rplB, Large ribosomal subunit protein uL2 in Vibrio cholerae

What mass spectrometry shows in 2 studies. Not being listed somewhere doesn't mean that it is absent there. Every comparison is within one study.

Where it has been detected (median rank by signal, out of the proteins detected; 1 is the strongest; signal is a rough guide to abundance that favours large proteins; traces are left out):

cultured cells  no. 29 of 2200 (1 study)

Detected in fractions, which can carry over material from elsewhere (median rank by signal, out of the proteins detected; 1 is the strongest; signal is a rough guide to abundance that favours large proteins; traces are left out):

cultured cells, membranes  no. 170 of 1700 (1 study)

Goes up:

luxO and hapR double knockout vs luxO knockout — Vibrio cholerae cells — 1.5-fold (n=4)

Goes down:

rpoN knockout vs wild type — Vibrio cholerae cells — 1.5-fold (n=4)
luxO knockout vs wild type — Vibrio cholerae cells — 1.5-fold (n=4)